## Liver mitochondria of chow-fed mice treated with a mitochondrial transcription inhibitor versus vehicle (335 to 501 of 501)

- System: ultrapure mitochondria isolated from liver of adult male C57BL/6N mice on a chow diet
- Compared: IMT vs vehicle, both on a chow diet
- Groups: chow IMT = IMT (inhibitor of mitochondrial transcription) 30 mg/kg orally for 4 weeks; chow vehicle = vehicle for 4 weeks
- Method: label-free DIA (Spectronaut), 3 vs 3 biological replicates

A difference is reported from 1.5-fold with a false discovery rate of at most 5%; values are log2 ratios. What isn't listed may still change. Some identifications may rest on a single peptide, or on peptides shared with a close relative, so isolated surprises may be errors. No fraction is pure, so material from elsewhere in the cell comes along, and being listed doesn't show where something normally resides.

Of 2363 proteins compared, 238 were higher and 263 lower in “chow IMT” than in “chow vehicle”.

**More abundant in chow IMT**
- Selenoo – Protein adenylyltransferase SelO, mitochondrial  +0.7, 3/3 agree, q=0.01
- Txnrd2 – Thioredoxin reductase 2, mitochondrial  +0.7, 3/3 agree, q=0.008
- Sfxn2 – Sideroflexin-2  +0.7, 3/3 agree, q=0.007
- Sigmar1 – Sigma non-opioid intracellular receptor 1  +0.7, 3/3 agree, q=0.04
- Vdac1 – Non-selective voltage-gated ion channel VDAC1  +0.7, 3/3 agree, q=0.01
- Atpaf2 – ATP synthase mitochondrial F1 complex assembly factor 2  +0.7, 3/3 agree, q=0.03
- Decr1 – 2,4-dienoyl-CoA reductase [(3E)-enoyl-CoA-producing], mitochondrial  +0.7, 3/3 agree, q=0.004
- Pdha2 – Pyruvate dehydrogenase E1 component subunit alpha, testis-specific form, mitochondrial  +0.7, 3/3 agree, q=0.006
- Phb2 – Prohibitin-2  +0.7, 3/3 agree, q=0.003
- 2310009B15Rik – RIKEN cDNA 2310009B15 gene  +0.7, 3/3 agree, q=0.009
- Msrb2 – Methionine-R-sulfoxide reductase B2, mitochondrial  +0.7, 3/3 agree, q=0.01
- Tmem126a – Transmembrane protein 126A  +0.7, 3/3 agree, q=0.01
- Slc25a5 – ADP/ATP translocase 2  +0.7, 3/3 agree, q=0.005
- Etfdh – Electron transfer flavoprotein-ubiquinone oxidoreductase, mitochondrial  +0.7, 3/3 agree, q=0.005
- Idh2 – Isocitrate dehydrogenase [NADP], mitochondrial  +0.7, 3/3 agree, q=0.007
- Acat1 – Acetyl-CoA acetyltransferase, mitochondrial  +0.7, 3/3 agree, q=0.003
- Pnpla8 – Calcium-independent phospholipase A2-gamma  +0.7, 3/3 agree, q=0.003
- Ptges2 – Prostaglandin E synthase 2  +0.7, 3/3 agree, q=0.004
- Clpb – Mitochondrial disaggregase  +0.7, 3/3 agree, q=0.003
- Timm10 – Mitochondrial import inner membrane translocase subunit Tim10  +0.7, 3/3 agree, q=0.005
- Dmac1 – Distal membrane-arm assembly complex protein 1  +0.7, 3/3 agree, q=0.005
- Hccs – Holocytochrome c-type synthase  +0.7, 3/3 agree, q=0.01
- Gk – Glycerol kinase  +0.7, 3/3 agree, q=0.03
- COA4 – Cytochrome c oxidase assembly factor 4 homolog, mitochondrial  +0.7, 3/3 agree, q=0.03
- TCAIM – T-cell activation inhibitor, mitochondrial  +0.7, 3/3 agree, q=0.02
- Ndufaf4 – NADH dehydrogenase [ubiquinone] 1 alpha subcomplex assembly factor 4  +0.6, 3/3 agree, q=0.005
- Htatip2 – Protein HTATIP2  +0.6, 3/3 agree, q=0.01
- Pgam5 – Serine/threonine-protein phosphatase PGAM5, mitochondrial  +0.6, 3/3 agree, q=0.02
- Afg3l2 – Mitochondrial inner membrane m-AAA protease component AFG3L2  +0.6, 3/3 agree, q=0.003
- Bpnt1 – 3'(2'),5'-bisphosphate nucleotidase 1  +0.6, 3/3 agree, q=0.01
- Nnt – NAD(P) transhydrogenase, mitochondrial  +0.6, 3/3 agree, q=0.01
- Tmem11 – Transmembrane protein 11, mitochondrial  +0.6, 3/3 agree, q=0.005
- Atpsckmt – ATP synthase subunit C lysine N-methyltransferase  +0.6, 3/3 agree, q=0.04
- Timm9 – Mitochondrial import inner membrane translocase subunit Tim9  +0.6, 3/3 agree, q=0.005
- Immt – MICOS complex subunit Mic60  +0.6, 3/3 agree, q=0.006
- Ccdc90b – Coiled-coil domain-containing protein 90B, mitochondrial  +0.6, 3/3 agree, q=0.02
- Amt – Aminomethyltransferase, mitochondrial  +0.6, 3/3 agree, q=0.005
- Slc25a23 – Mitochondrial adenyl nucleotide antiporter SLC25A23  +0.6, 3/3 agree, q=0.01
- Nfu1 – NFU1 iron-sulfur cluster scaffold homolog, mitochondrial  +0.6, 3/3 agree, q=0.006
- Ccdc127 – Coiled-coil domain-containing protein 127  +0.6, 3/3 agree, q=0.02
- Atad3a – ATPase family AAA domain-containing protein 3A  +0.6, 3/3 agree, q=0.005
- Oxa1l – Mitochondrial inner membrane protein OXA1L  +0.6, 3/3 agree, q=0.005
- Acsf3 – Malonate--CoA ligase ACSF3, mitochondrial  +0.6, 3/3 agree, q=0.01
- Gatc – Glutamyl-tRNA(Gln) amidotransferase subunit C, mitochondrial  +0.6, 3/3 agree, q=0.04
- Slc25a12 – Electrogenic aspartate/glutamate antiporter SLC25A12, mitochondrial  +0.6, 3/3 agree, q=0.007
- Mtch2 – Mitochondrial carrier homolog 2  +0.6, 3/3 agree, q=0.01
- Dmgdh – Dimethylglycine dehydrogenase, mitochondrial  +0.6, 3/3 agree, q=0.003
- Eci1 – Enoyl-CoA delta isomerase 1, mitochondrial  +0.6, 3/3 agree, q=0.005
- Bckdhb – 2-oxoisovalerate dehydrogenase subunit beta, mitochondrial  +0.6, 3/3 agree, q=0.005
- Vwa8 – von Willebrand factor A domain-containing protein 8  +0.6, 3/3 agree, q=0.01
- Phb1 – Prohibitin 1  +0.6, 3/3 agree, q=0.005
- Ccdc51 – Mitochondrial potassium channel  +0.6, 3/3 agree, q=0.01
- Tomm40 – Mitochondrial import receptor subunit TOM40 homolog  +0.6, 3/3 agree, q=0.006
- Lyrm4 – LYR motif-containing protein 4  +0.6, 3/3 agree, q=0.01
- Gfer – FAD-linked sulfhydryl oxidase ALR  +0.6, 3/3 agree, q=0.007
- Echdc2 – Enoyl-CoA hydratase domain-containing protein 2, mitochondrial  +0.6, 3/3 agree, q=0.04
- Ptpmt1 – Phosphatidylglycerophosphatase and protein-tyrosine phosphatase 1  +0.6, 3/3 agree, q=0.006
- Coasy – Bifunctional coenzyme A synthase  +0.6, 3/3 agree, q=0.01
- Smim20 – Small integral membrane protein 20  +0.6, 3/3 agree, q=0.01
- Idi1 – Isopentenyl-diphosphate Delta-isomerase 1  +0.6, 3/3 agree, q=0.01
- Acads – Short-chain specific acyl-CoA dehydrogenase, mitochondrial  +0.6, 3/3 agree, q=0.008
- Aco2 – Aconitate hydratase, mitochondrial  +0.6, 3/3 agree, q=0.006
- Tomm7 – Mitochondrial import receptor subunit TOM7 homolog  +0.6, 3/3 agree, q=0.01
- Mtx1 – Metaxin-1  +0.6, 3/3 agree, q=0.009
- Hsdl2 – Hydroxysteroid dehydrogenase-like protein 2  +0.6, 3/3 agree, q=0.02
- Timm44 – Mitochondrial import inner membrane translocase subunit TIM44  +0.6, 3/3 agree, q=0.01
- Bdh1 – D-beta-hydroxybutyrate dehydrogenase, mitochondrial  +0.6, 3/3 agree, q=0.02
- Hsd17b10 – 17beta-hydroxysteroid dehydrogenase type 10/short chain L-3-hydroxyacyl-CoA dehydrogenase  +0.6, 3/3 agree, q=0.01
- Coq8a – Atypical kinase COQ8A, mitochondrial  +0.6, 3/3 agree, q=0.004
- Smim12 – Small integral membrane protein 12  +0.6, 3/3 agree, q=0.03
- Rab21 – Ras-related protein Rab-21  +0.6, 3/3 agree, q=0.01

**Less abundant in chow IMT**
- Itih2 – Inter-alpha-trypsin inhibitor heavy chain H2  -1.0, 3/3 agree, q=0.01
- Mrpl10 – Large ribosomal subunit protein uL10m  -1.0, 3/3 agree, q=0.01
- Sptbn1 – Spectrin beta chain, non-erythrocytic 1  -1.0, 3/3 agree, q=0.01
- Ndufs8 – NADH dehydrogenase [ubiquinone] iron-sulfur protein 8, mitochondrial  -1.0, 3/3 agree, q=0.007
- Ndufb10 – NADH dehydrogenase [ubiquinone] 1 beta subcomplex subunit 10  -1.0, 3/3 agree, q=0.01
- Tcp1 – T-complex protein 1 subunit alpha  -1.0, 3/3 agree, q=0.01
- Luc7l2 – Putative RNA-binding protein Luc7-like 2  -1.0, 3/3 agree, q=0.02
- Cltc – Clathrin heavy chain 1  -1.0, 3/3 agree, q=0.004
- Mrpl20 – Large ribosomal subunit protein bL20m  -1.0, 3/3 agree, q=0.02
- Ndufs2 – NADH dehydrogenase [ubiquinone] iron-sulfur protein 2, mitochondrial  -1.0, 3/3 agree, q=0.004
- Slc10a1 – Hepatic sodium/bile acid cotransporter  -1.0, 3/3 agree, q=0.01
- Mup14 – Major urinary protein 14  -1.0, 3/3 agree, q=0.04
- Ap1m2 – AP-1 complex subunit mu-2  -1.0, 3/3 agree, q=0.02
- Cct5 – T-complex protein 1 subunit epsilon  -0.9, 3/3 agree, q=0.02
- Ndufa2 – NADH dehydrogenase [ubiquinone] 1 alpha subcomplex subunit 2  -0.9, 3/3 agree, q=0.01
- Fgg – Fibrinogen gamma chain  -0.9, 3/3 agree, q=0.002
- Q9CYS6 – Uncharacterized protein C2orf72 homolog  -0.9, 3/3 agree, q=0.005
- Mug1 – Murinoglobulin-1  -0.9, 3/3 agree, q=0.001
- Ybx1 – Y-box-binding protein 1  -0.9, 3/3 agree, q=0.03
- Dnajc22 – DnaJ homolog subfamily C member 22  -0.9, 3/3 agree, q=0.02
- Ndufa9 – NADH dehydrogenase [ubiquinone] 1 alpha subcomplex subunit 9, mitochondrial  -0.9, 3/3 agree, q=0.01
- Ndufb5 – NADH dehydrogenase [ubiquinone] 1 beta subcomplex subunit 5, mitochondrial  -0.9, 3/3 agree, q=0.007
- Anxa11 – Annexin A11  -0.9, 3/3 agree, q=0.03
- Fam234a – Protein FAM234A  -0.9, 3/3 agree, q=0.01
- Cct2 – T-complex protein 1 subunit beta  -0.9, 3/3 agree, q=0.02
- Pusl1 – tRNA pseudouridine synthase-like 1  -0.9, 3/3 agree, q=0.04
- Farp1 – FERM, ARHGEF and pleckstrin domain-containing protein 1  -0.9, 3/3 agree, q=0.02
- Creld2 – Protein disulfide isomerase Creld2  -0.9, 3/3 agree, q=0.02
- Cfl1 – Cofilin-1  -0.9, 3/3 agree, q=0.02
- Ndufa5 – NADH dehydrogenase [ubiquinone] 1 alpha subcomplex subunit 5  -0.9, 3/3 agree, q=0.004
- Cct6a – T-complex protein 1 subunit zeta  -0.9, 3/3 agree, q=0.01
- Ndufs3 – NADH dehydrogenase [ubiquinone] iron-sulfur protein 3, mitochondrial  -0.9, 3/3 agree, q=0.005
- Ndufb11 – NADH dehydrogenase [ubiquinone] 1 beta subcomplex subunit 11, mitochondrial  -0.9, 3/3 agree, q=0.02
- Slc22a1 – Solute carrier family 22 member 1  -0.9, 3/3 agree, q=0.01
- Pet100 – Protein PET100 homolog, mitochondrial  -0.9, 3/3 agree, q=0.03
- Sdf2l1 – Stromal cell-derived factor 2-like protein 1  -0.9, 3/3 agree, q=0.005
- Egfr – Epidermal growth factor receptor  -0.9, 3/3 agree, q=0.003
- Usp30 – Ubiquitin carboxyl-terminal hydrolase 30  -0.8, 3/3 agree, q=0.02
- Sptan1 – Spectrin alpha chain, non-erythrocytic 1  -0.8, 3/3 agree, q=0.02
- Cdc42bpb – Serine/threonine-protein kinase MRCK beta  -0.8, 3/3 agree, q=0.04
- Eps8l2 – Epidermal growth factor receptor kinase substrate 8-like protein 2  -0.8, 3/3 agree, q=0.04
- Serping1 – Plasma protease C1 inhibitor  -0.8, 3/3 agree, q=0.02
- Rdx – Radixin  -0.8, 3/3 agree, q=0.004
- Clic4 – Chloride intracellular channel protein 4  -0.8, 3/3 agree, q=0.03
- Ctnnb1 – Catenin beta-1  -0.8, 3/3 agree, q=0.01
- Dhx30 – ATP-dependent RNA helicase DHX30  -0.8, 3/3 agree, q=0.03
- Hsp90aa1 – Heat shock protein HSP 90-alpha  -0.8, 3/3 agree, q=0.008
- Slc6a12 – Sodium- and chloride-dependent betaine transporter  -0.8, 3/3 agree, q=0.01
- Glmp – Glycosylated lysosomal membrane protein  -0.8, 3/3 agree, q=0.02
- Ndufs7 – NADH dehydrogenase [ubiquinone] iron-sulfur protein 7, mitochondrial  -0.8, 3/3 agree, q=0.01
- Ctsf – Cathepsin F  -0.8, 3/3 agree, q=0.007
- Coq7 – NADPH-dependent 3-demethoxyubiquinone 3-hydroxylase, mitochondrial  -0.7, 3/3 agree, q=0.005
- Serpina3k – Serine protease inhibitor A3K  -0.7, 3/3 agree, q=0.004
- Lcp1 – Plastin-2  -0.7, 3/3 agree, q=0.04
- Lin7c – Protein lin-7 homolog C  -0.7, 3/3 agree, q=0.04
- Pcbp2 – Poly(rC)-binding protein 2  -0.7, 3/3 agree, q=0.04
- Clu – Clusterin  -0.7, 3/3 agree, q=0.02
- Fxyd1 – Phospholemman  -0.7, 3/3 agree, q=0.02
- Atp1b3 – Sodium/potassium-transporting ATPase subunit beta-3  -0.7, 3/3 agree, q=0.01
- Apoa4 – Apolipoprotein A-IV  -0.7, 3/3 agree, q=0.03
- Rars2 – Probable arginine--tRNA ligase, mitochondrial  -0.7, 3/3 agree, q=0.004
- Serpina1a/Serpina1c – Alpha-1-antitrypsin 1-1  -0.7, 3/3 agree, q=0.05
- Mug2 – Murinoglobulin-2  -0.7, 3/3 agree, q=0.006
- Aqp9 – Aquaporin-9  -0.7, 3/3 agree, q=0.02
- Serpinf2 – Alpha-2-antiplasmin  -0.7, 3/3 agree, q=0.02
- Cyp7b1 – Cytochrome P450 7B1  -0.7, 3/3 agree, q=0.04
- Slc38a3 – Sodium-coupled neutral amino acid transporter 3  -0.7, 3/3 agree, q=0.007
- Selenof – Selenoprotein F  -0.7, 3/3 agree, q=0.02
- Pdzk1 – Na(+)/H(+) exchange regulatory cofactor NHE-RF3  -0.7, 3/3 agree, q=0.01
- Mup18/Mup6/Mup11 – Major urinary protein 18  -0.7, 3/3 agree, q=0.02
- Hbb-bs – Beta-globin  -0.7, 3/3 agree, q=0.04
- Manf – Mesencephalic astrocyte-derived neurotrophic factor  -0.7, 3/3 agree, q=0.005
- Coq3 – Ubiquinone biosynthesis O-methyltransferase, mitochondrial  -0.7, 3/3 agree, q=0.005
- Scarb1 – Scavenger receptor class B member 1  -0.7, 3/3 agree, q=0.01
- Lasp1 – LIM and SH3 domain protein 1  -0.7, 3/3 agree, q=0.02
- Ctnna1 – Catenin alpha-1  -0.7, 3/3 agree, q=0.04
- H2-K1 – H-2 class I histocompatibility antigen, K-B alpha chain  -0.7, 3/3 agree, q=0.03
- Acp5 – Tartrate-resistant acid phosphatase type 5  -0.7, 3/3 agree, q=0.05
- Apoc3 – Apolipoprotein C-III  -0.7, 3/3 agree, q=0.02
- Ero1b – ERO1-like protein beta  -0.7, 3/3 agree, q=0.01
- Iqgap2 – Ras GTPase-activating-like protein IQGAP2  -0.7, 3/3 agree, q=0.03
- Rac1 – Ras-related C3 botulinum toxin substrate 1  -0.6, 3/3 agree, q=0.02
- Mbl1 – Mannose-binding protein A  -0.6, 3/3 agree, q=0.02
- Myo1b – Unconventional myosin-Ib  -0.6, 3/3 agree, q=0.01
- Rpl36 – Large ribosomal subunit protein eL36  -0.6, 3/3 agree, q=0.04
- Prorp – Mitochondrial ribonuclease P catalytic subunit  -0.6, 3/3 agree, q=0.05
- Fgb – Fibrinogen beta chain  -0.6, 3/3 agree, q=0.02
- Gnb1 – Guanine nucleotide-binding protein G(I)/G(S)/G(T) subunit beta-1  -0.6, 3/3 agree, q=0.04
- Actr3 – Actin-related protein 3  -0.6, 3/3 agree, q=0.03
- Pdia6 – Protein disulfide-isomerase A6  -0.6, 3/3 agree, q=0.02
- Fkbp11 – Peptidyl-prolyl cis-trans isomerase FKBP11  -0.6, 3/3 agree, q=0.03
- Cp – Ceruloplasmin  -0.6, 3/3 agree, q=0.01
- Hspa13 – Heat shock 70 kDa protein 13  -0.6, 3/3 agree, q=0.03
- Coq6 – Ubiquinone biosynthesis monooxygenase COQ6, mitochondrial  -0.6, 3/3 agree, q=0.01
- Hrg – Histidine-rich glycoprotein  -0.6, 3/3 agree, q=0.01
- Gls2 – Glutaminase liver isoform, mitochondrial  -0.6, 3/3 agree, q=0.02